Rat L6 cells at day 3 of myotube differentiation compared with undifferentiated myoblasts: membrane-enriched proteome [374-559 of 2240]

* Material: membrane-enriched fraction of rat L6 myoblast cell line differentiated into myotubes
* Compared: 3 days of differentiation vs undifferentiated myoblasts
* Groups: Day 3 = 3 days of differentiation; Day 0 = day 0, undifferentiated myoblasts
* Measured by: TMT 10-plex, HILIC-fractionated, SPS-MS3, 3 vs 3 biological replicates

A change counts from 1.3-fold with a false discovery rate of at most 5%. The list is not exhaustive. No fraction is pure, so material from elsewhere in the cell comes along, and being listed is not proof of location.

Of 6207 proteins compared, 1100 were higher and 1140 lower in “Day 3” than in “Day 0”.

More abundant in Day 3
* Small integral membrane protein 12 (Smim12): 1.9x, 3/3 agree, q=7e-05
* Lumican (Lum): 1.9x, 3/3 agree, q=0.001
* Adenylate kinase isoenzyme 1 (Ak1): 1.9x, 3/3 agree, q=5e-05
* Protein Pdcd2l (Pdcd2l): 1.9x, 2/2 agree, q=0.002
* Protein Gbe1 (Gbe1): 1.9x, 3/3 agree, q=0.0003
* Chronophin (Pdxp): 1.9x, 2/2 agree, q=0.004
* Protein Pcbd2 (Pcbd2): 1.9x, 2/2 agree, q=0.002
* Protein Zfp532 (Zfp532): 1.9x, 2/2 agree, q=0.01
* Protein S100-A4 (S100a4): 1.9x, 3/3 agree, q=8e-05
* Protein Bcl2l13 (Bcl2l13): 1.9x, 3/3 agree, q=4e-05
* Isoform of Q9ERC5, Otoferlin (Otof): 1.9x, 3/3 agree, q=0.002
* Protein Npnt (Npnt): 1.9x, 3/3 agree, q=0.0002
* CST complex subunit STN1 (Stn1): 1.9x, 3/3 agree, q=0.003
* Ectonucleoside triphosphate diphosphohydrolase 4 (Predicted), isoform CRA_b (Entpd4): 1.9x, 3/3 agree, q=5e-05
* Alpha/beta hydrolase domain-containing protein 17C (Abhd17c): 1.9x, 3/3 agree, q=9e-05
* Protein Tom1 (Tom1): 1.9x, 3/3 agree, q=6e-05
* Protein Wdfy1 (Wdfy1): 1.9x, 3/3 agree, q=0.0002
* Eukaryotic initiation factor 4A-II (Eif4a2): 1.9x, 3/3 agree, q=0.002
* Isoform of P50297, Arylamine N-acetyltransferase 2 (Nat2): 1.9x, 3/3 agree, q=0.0003
* Isoform of Q9EQV6, Tripeptidyl peptidase I (Tpp1): 1.9x, 3/3 agree, q=6e-05
* Isoform of A0A0G2K533, Protein Gmcl1 (Snrnp27): 1.9x, 3/3 agree, q=0.0004
* Isoform of F1LWK7, Protein Ablim1 (Ablim1): 1.9x, 3/3 agree, q=0.02
* Electron transfer flavoprotein subunit beta (Etfb): 1.9x, 3/3 agree, q=9e-05
* Peptidyl-prolyl cis-trans isomerase (Ppil1): 1.9x, 3/3 agree, q=0.0003
* Protein LOC100910929 (Vps37c): 1.9x, 3/3 agree, q=0.0006
* Glycogen [starch] synthase, muscle (Gys1): 1.9x, 3/3 agree, q=6e-05
* Isoform of Q68A21, Transcriptional activator protein Pur-beta (Purb): 1.9x, 3/3 agree, q=0.0002
* Isoform of P35738, 2-oxoisovalerate dehydrogenase subunit beta, mitochondrial (Bckdhb): 1.9x, 3/3 agree, q=8e-05
* Triosephosphate isomerase (Tpi1): 1.9x, 3/3 agree, q=4e-05
* Protein Rapsn (Rapsn): 1.9x, 3/3 agree, q=0.0002
* Protein Usp13 (Usp13): 1.9x, 3/3 agree, q=0.0001
* Lysosomal thioesterase PPT2 (Ppt2): 1.9x, 3/3 agree, q=0.006
* Protein Hnrnpll (Hnrnpll): 1.9x, 3/3 agree, q=4e-05
* Methionine synthase reductase (Mtrr): 1.9x, 3/3 agree, q=0.003
* Alpha-mannosidase (Man2b2): 1.9x, 3/3 agree, q=4e-05
* Protein Hs1bp3 (Hs1bp3): 1.9x, 3/3 agree, q=0.0008
* Phospholipid phosphatase 1 (Plpp1): 1.9x, 2/2 agree, q=0.003
* Membrane-bound glycerophospholipid O-acyltransferase 2 (Mboat2): 1.8x, 3/3 agree, q=0.0003
* Superoxide dismutase [Cu-Zn] (Sod1): 1.8x, 3/3 agree, q=6e-05
* Isoform of P80430, Cytochrome c oxidase, subunit VIb (Predicted) (Upk1a): 1.8x, 3/3 agree, q=0.01
* Synaptopodin-2 (Synpo2): 1.8x, 3/3 agree, q=0.001
* RNA-binding protein FXR1 (Fxr1): 1.8x, 3/3 agree, q=5e-05
* glyceraldehyde-3-phosphate dehydrogenase (phosphorylating) (LOC120096209): 1.8x, 3/3 agree, q=0.001
* Phospholipase A1 member A (Pla1a): 1.8x, 3/3 agree, q=0.0003
* Alpha-N-acetylgalactosaminidase (Naga): 1.8x, 3/3 agree, q=7e-05
* Protein Xirp1 (Xirp1): 1.8x, 3/3 agree, q=8e-05
* Isoform of O08697, ADP-ribosylation factor-like 2, isoform CRA_a (Arl2): 1.8x, 3/3 agree, q=0.003
* Protein Sntb1 (Sntb1): 1.8x, 3/3 agree, q=5e-05
* Protein Rnf217 (Rnf217): 1.8x, 3/3 agree, q=0.006
* RNA ligase 1 (Q6AXM9): 1.8x, 2/2 agree, q=0.02
* Heterogeneous nuclear ribonucleoprotein H2 (Hnrnph2): 1.8x, 3/3 agree, q=0.0002
* Bicaudal D homolog 2 (Drosophila) (Bicd2): 1.8x, 3/3 agree, q=7e-05
* Glyceraldehyde-3-phosphate dehydrogenase (AABR07028748.1): 1.8x, 3/3 agree, q=0.002
* Amylo-1, 6-glucosidase, 4-alpha-glucanotransferase (Glycogen debranching enzyme, glycogen storage disease type III) (Predicted), isoform CRA_a (Agl): 1.8x, 3/3 agree, q=6e-05
* Receptor expression-enhancing protein (Reep1): 1.8x, 3/3 agree, q=0.0007
* Isoform of P49432, Pyruvate dehydrogenase E1 component subunit beta, mitochondrial (Pdhb): 1.8x, 3/3 agree, q=9e-05
* Protein Rnf11l2 (Rnf11l1): 1.8x, 2/2 agree, q=0.0007
* NF-kappa-B-activating protein (Nkap): 1.8x, 3/3 agree, q=0.0004
* N-acylglucosamine 2-epimerase (Renbp): 1.8x, 3/3 agree, q=0.001
* Protein Deptor (Deptor): 1.8x, 3/3 agree, q=9e-05
* Diphosphoinositol polyphosphate phosphohydrolase 1 (Nudt3): 1.8x, 3/3 agree, q=0.02
* Isoform of Q62784, Type I inositol 3,4-bisphosphate 4-phosphatase (Inpp4a): 1.8x, 3/3 agree, q=0.0007
* Protein Frg1 (Frg1): 1.8x, 3/3 agree, q=0.0003
* Protein Wdr75 (Wdr75): 1.8x, 3/3 agree, q=0.0004
* Protein Rcc2 (Rcc2): 1.8x, 3/3 agree, q=0.0001
* Serine/threonine-protein phosphatase PP1-beta catalytic subunit (Ppp1cb): 1.8x, 3/3 agree, q=0.0001
* Semaphorin-6C (Sema6c): 1.8x, 3/3 agree, q=0.01
* Isoform of Q04631, Farnesyltransferase, CAAX box, alpha (Fnta): 1.8x, 3/3 agree, q=0.0003
* ES1 protein homolog, mitochondrial (P56571): 1.8x, 3/3 agree, q=8e-05
* Phosphoglycerate mutase (Bpgm): 1.8x, 3/3 agree, q=0.0001
* Isoform of P13086, Succinate-CoA ligase, GDP-forming, alpha subunit, isoform CRA_b (Suclg1): 1.8x, 3/3 agree, q=8e-05
* Heat shock protein beta-6 (Hspb6): 1.8x, 3/3 agree, q=0.0003
* Isoform of Q9R063, Peroxiredoxin 5, isoform CRA_c (Prdx5): 1.8x, 3/3 agree, q=8e-05
* Kinesin light chain 4 (Klc4): 1.8x, 3/3 agree, q=0.0009
* Anoctamin (Ano5): 1.8x, 3/3 agree, q=0.0006
* Isoform of Q5PPJ9, Endophilin-B2 (Sh3glb2): 1.8x, 3/3 agree, q=0.0002
* Exopolyphosphatase PRUNE1 (Prune1): 1.8x, 3/3 agree, q=0.0003
* Cystatin-B (Cstb): 1.8x, 3/3 agree, q=0.0008
* Protein Sgsh (Sgsh): 1.8x, 3/3 agree, q=0.0003
* Isoform of P27791, Protein kinase, cAMP-dependent, catalytic, alpha (Prkaca): 1.8x, 3/3 agree, q=0.0002
* Transmembrane protein 11, mitochondrial (Tmem11): 1.8x, 3/3 agree, q=0.0005
* G protein-coupled receptor 155 (Predicted), isoform CRA_a (Gpr155): 1.8x, 3/3 agree, q=0.006
* Protein Asmtl (Asmtl): 1.8x, 3/3 agree, q=0.005
* Protein Yy1 (Yy1): 1.8x, 3/3 agree, q=0.0005
* Isoform of O08564, Lipid phosphate phosphohydrolase 1 (Ppap2a): 1.8x, 3/3 agree, q=0.0002
* Nuclear factor 1 (Nfic): 1.8x, 3/3 agree, q=0.0001
* Protein Fam98b (Fam98b): 1.8x, 3/3 agree, q=0.0003
* Protein Lmod3 (Lmod3): 1.8x, 3/3 agree, q=0.002
* Isoform of P42930, Heat shock 27kDa protein 1 (Hspb1): 1.7x, 3/3 agree, q=6e-05
* Glucosamine (N-acetyl)-6-sulfatase (Gns): 1.7x, 3/3 agree, q=0.0001
* Electrogenic aspartate/glutamate antiporter SLC25A12, mitochondrial (Slc25a12): 1.7x, 3/3 agree, q=7e-05
* RNA polymerase II subunit A C-terminal domain phosphatase SSU72 (Ssu72): 1.7x, 3/3 agree, q=0.0006
* Protein Sgca (Sgca): 1.7x, 3/3 agree, q=6e-05

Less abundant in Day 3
* Protein Mfsd10 (Mfsd10): 2x, 3/3 agree, q=6e-05
* Mitochondrial dicarboxylate carrier (Slc25a10): 2x, 3/3 agree, q=3e-05
* Histone H4 (H4c2): 2x, 3/3 agree, q=0.0002
* Mannose receptor, C type 2 (Predicted) (Pla2r1): 2x, 3/3 agree, q=0.0003
* E3 ubiquitin ligase Rnf157 (Rnf157): 2x, 3/3 agree, q=0.003
* Isoform of P30823, High affinity cationic amino acid transporter 1 (Slc7a1): 2x, 3/3 agree, q=4e-05
* Dlgap5 protein (Dlgap5): 2x, 3/3 agree, q=0.001
* Protein Tnfsf18 (Tnfsf18): 2x, 3/3 agree, q=6e-05
* Isoform of O70536, O-acyltransferase (Soat1): 2x, 3/3 agree, q=4e-05
* Neprilysin (Mme): 2x, 3/3 agree, q=4e-05
* Isoform of P13596, Neural cell adhesion molecule 1 (Ncam1): 2x, 3/3 agree, q=4e-05
* Very-long-chain 3-oxoacyl-CoA reductase (Hsd17b12): 2x, 3/3 agree, q=3e-05
* Nucleolar RNA helicase 2 (Ddx21): 2x, 3/3 agree, q=4e-05
* Glioma tumor suppressor candidate region gene 2 (Gltscr2): 2x, 3/3 agree, q=0.0001
* Isoform of P08699, Galectin (Lgals3): 2x, 3/3 agree, q=8e-05
* Protein Ckap2 (Ckap2): 2x, 3/3 agree, q=0.0007
* Isoform of Q11205, CMP-N-acetylneuraminate-beta-galactosamide-alpha-2,3-sialyltransferase 2 (St3gal2): 2x, 3/3 agree, q=0.0001
* Glycoprotein endo-alpha-1,2-mannosidase (Manea): 2x, 3/3 agree, q=0.0002
* Isoform of O88496, Gamma-glutamyl carboxylase (Ggcx): 2x, 3/3 agree, q=7e-05
* Inhibitor of nuclear factor kappa-B kinase-interacting protein (Ikbip): 2x, 3/3 agree, q=3e-05
* Protein Kmt2a (Kmt2a): 2x, 3/3 agree, q=8e-05
* Protein Lysmd4 (Lysmd4): 2x, 3/3 agree, q=0.0002
* Delta(14)-sterol reductase LBR (Lbr): 2x, 3/3 agree, q=5e-05
* Tetraspanin (Tspan7): 2x, 3/3 agree, q=9e-05
* Sodium-dependent phosphate transporter 1 (Slc20a1): 2x, 3/3 agree, q=0.0003
* Protein Steap2 (Steap2): 1.9x, 3/3 agree, q=0.001
* ER lipid raft associated 1 (Erlin1): 1.9x, 3/3 agree, q=3e-05
* Nucleoporin NDC1 (Ndc1): 1.9x, 3/3 agree, q=4e-05
* BRF1 homolog, subunit of RNA polymerase III transcription initiation factor IIIB (S. cerevisiae) (Predicted), isoform CRA_a (Brf1): 1.9x, 2/2 agree, q=0.01
* Polypeptide N-acetylgalactosaminyltransferase 1 (Galnt1): 1.9x, 3/3 agree, q=7e-05
* Fibulin-1 (Fbln1): 1.9x, 3/3 agree, q=0.0005
* Palmitoyltransferase (Zdhhc21): 1.9x, 3/3 agree, q=8e-05
* Protein Tmem237 (Tmem237): 1.9x, 3/3 agree, q=0.001
* Protein LOC100359539 (LOC100359539): 1.9x, 3/3 agree, q=6e-05
* CD9 antigen (Cd9): 1.9x, 3/3 agree, q=7e-05
* Protein Slc35b3 (Slc35b3): 1.9x, 3/3 agree, q=0.001
* Protein Brwd3 (Brwd3): 1.9x, 3/3 agree, q=0.001
* Protein Plxnb1 (Plxnb1): 1.9x, 3/3 agree, q=9e-05
* Alpha-1,3-mannosyl-glycoprotein 2-beta-N-acetylglucosaminyltransferase (Mgat1): 1.9x, 3/3 agree, q=4e-05
* Sodium- and chloride-dependent glycine transporter 1 (Slc6a9): 1.9x, 3/3 agree, q=7e-05
* Zinc transporter ZIP11 (Slc39a11): 1.9x, 3/3 agree, q=0.0004
* Ribosome biogenesis regulatory protein homolog (Rrs1): 1.9x, 3/3 agree, q=0.0001
* Isoform of Q6PCU8, NADH dehydrogenase (Ubiquinone) flavoprotein 3-like, isoform CRA_a (Ndufv3): 1.9x, 3/3 agree, q=0.0003
* Isoform of M0R9S7, Protein Ly49i5 (Ly49s5): 1.9x, 3/3 agree, q=0.001
* Tropomyosin alpha-3 chain (Tpm3): 1.9x, 3/3 agree, q=0.0004
* Protein Anlnl1 (Anlnl1): 1.9x, 2/2 agree, q=0.008
* Isoform of Q6QMY6, RCG39455, isoform CRA_a (Tsku): 1.9x, 3/3 agree, q=0.0002
* Protein Pcdhgb6 (Pcdhgb6): 1.9x, 3/3 agree, q=0.0002
* Membrane-associated progesterone receptor component 1 (Pgrmc1): 1.9x, 3/3 agree, q=5e-05
* Protein Glt8d2 (Glt8d2): 1.9x, 3/3 agree, q=0.0002
* Matrix metalloproteinase-14 (Mmp14): 1.9x, 3/3 agree, q=7e-05
* Protein Fmnl3 (Fmnl3): 1.9x, 3/3 agree, q=0.0001
* Protein Stom (Stom): 1.9x, 3/3 agree, q=0.0002
* Protein Hacd2 (Hacd2): 1.9x, 3/3 agree, q=0.0001
* Isoform of Q6P7D4, Cytochrome P450 20A1 (Cyp20a1): 1.9x, 3/3 agree, q=3e-05
* Osteopontin (Spp1): 1.9x, 3/3 agree, q=0.001
* Ephrin B2 (Efnb2): 1.9x, 3/3 agree, q=0.0005
* Protein Igsf3 (Igsf3): 1.9x, 3/3 agree, q=7e-05
* Protein Ext2 (Ext2): 1.9x, 3/3 agree, q=7e-05
* Kin of IRRE-like protein 1 (Kirrel1): 1.9x, 3/3 agree, q=8e-05
* Amino acid transporter (Slc1a4): 1.9x, 3/3 agree, q=9e-05
* Hippocampus abundant transcript-like protein 1 (Mfsd14b): 1.9x, 3/3 agree, q=0.0005
* Protein Pcdh19 (Pcdh19): 1.9x, 3/3 agree, q=0.0001
* Isoform of Q91ZV2, Discoidin, CUB and LCCL domain-containing protein 2 (Dcbld2): 1.9x, 3/3 agree, q=9e-05
* Polypeptide N-acetylgalactosaminyltransferase (Galnt12): 1.9x, 3/3 agree, q=0.002
* Histone H2B (Hist1h2bo): 1.9x, 3/3 agree, q=4e-05
* CMP-N-acetylneuraminate-beta-galactosamide-alpha-2,3-sialyltransferase 4 (St3gal4): 1.9x, 3/3 agree, q=0.0002
* RNA-binding motif protein, X chromosome (Rbmx): 1.9x, 3/3 agree, q=8e-05
* Histone H2A (H2afx): 1.9x, 3/3 agree, q=0.0001
* Protein Sema3d (Sema3d): 1.9x, 3/3 agree, q=4e-05
* Reticulophagy regulator 1 (Retreg1): 1.9x, 3/3 agree, q=0.001
* Protein Alg8 (Alg8): 1.9x, 3/3 agree, q=0.0006
* Protein O-mannosyltransferase 2 (Pomt2): 1.9x, 3/3 agree, q=0.0002
* Zinc finger protein 22 (Znf22): 1.9x, 3/3 agree, q=8e-05
* Ataxia telangiectasia mutated homolog (Human) (Mapped), isoform CRA_a (Atm): 1.9x, 3/3 agree, q=0.0002
* Isoform of Q794F9, 4F2 cell-surface antigen heavy chain (Slc3a2): 1.9x, 3/3 agree, q=4e-05
* Protein Alyref (Alyref): 1.9x, 3/3 agree, q=0.0003
* N-acetylgalactosaminyltransferase 7 (Galnt7): 1.9x, 3/3 agree, q=0.0001
* Isoform of P02466, Collagen alpha-2(I) chain (NEWGENE_621351): 1.9x, 3/3 agree, q=0.0001
* Lipase maturation factor 2 (Lmf2): 1.9x, 3/3 agree, q=7e-05
* Peroxisomal acyl-coenzyme A oxidase 1 (Acox1): 1.9x, 3/3 agree, q=0.01
* Protein Dnajc1 (Dnajc1): 1.9x, 3/3 agree, q=4e-05
* Myelin protein zero-like protein 1 (Mpzl1): 1.9x, 3/3 agree, q=0.0001
* Protein Mboat1 (Mboat1): 1.9x, 3/3 agree, q=0.0003
* Phosphatidylinositol 4-kinase type 2-beta (Pi4k2b): 1.9x, 3/3 agree, q=5e-05
* Protein Srpr (Srpr): 1.9x, 3/3 agree, q=4e-05
* Protein Lrrc16a (Lrrc16a): 1.9x, 3/3 agree, q=0.0002
* Bcl-2-binding component 3 (Bbc3): 1.9x, 3/3 agree, q=0.001
* Peter pan homolog (Drosophila) (Ppan): 1.9x, 3/3 agree, q=8e-05
* Isoform of Q9QXQ7, Protein Wnt (Wnt5a): 1.9x, 2/2 agree, q=0.02
* Protein Vrk2 (Vrk2): 1.9x, 3/3 agree, q=9e-05
* Transmembrane protein 39A (Tmem39a): 1.9x, 3/3 agree, q=0.002
* Protein Csgalnact2 (Csgalnact2): 1.8x, 3/3 agree, q=0.0002